## Small molecules in milk feeds given to preterm infants in a neonatal intensive care unit

Samples were taken from the syringes or bottles used to feed infants born at or before 34 weeks of gestation during their stay in a neonatal intensive care unit, at about 2 and 4–6 weeks of age. Depending on the infant's condition and the unit's policy, the feed was the mother's own milk or donor human milk, human milk with a bovine-based fortifier, or preterm formula. Extracts were analysed by reversed-phase liquid chromatography with tandem mass spectrometry in positive ion mode, and compounds were named by matching fragment spectra to public libraries.

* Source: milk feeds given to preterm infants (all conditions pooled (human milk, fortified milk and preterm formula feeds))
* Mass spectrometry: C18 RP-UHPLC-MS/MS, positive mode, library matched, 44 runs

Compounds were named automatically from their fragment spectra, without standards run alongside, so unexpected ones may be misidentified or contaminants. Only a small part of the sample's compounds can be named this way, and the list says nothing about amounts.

* Lumichrome; found in 27 of 44 runs
* Tyrosine; found in 26 of 44 runs
* cyclo(Tyr-Pro); found in 25 of 44 runs
* Tyrosyl-proline; found in 25 of 44 runs
* Methionine; found in 18 of 44 runs
* Glycerophosphocholine; found in 16 of 44 runs
* Histidine; found in 16 of 44 runs
* Valylproline; found in 13 of 44 runs
* Asp-Phe; found in 8 of 44 runs
* Tetrahydroharman-3-carboxylic acid; found in 6 of 44 runs
* Phosphocholine; found in 4 of 44 runs
* Riboflavin; found in 4 of 44 runs
* Nicotinamide; found in 3 of 44 runs
* pyroGlu-Pro; found in 3 of 44 runs

Lumichrome, a light-induced breakdown product of riboflavin, was matched in more feeds than riboflavin itself. Several hits are small peptides or their cyclic forms, such as tyrosyl-proline, cyclo(Tyr-Pro) and pyroGlu-Pro, which can arise from protein breakdown and heat processing. Because the feeds include bovine-based fortifier and formula, not every compound necessarily comes from human milk. The 44 samples came from 18 infants, so most infants contributed more than one feed sample.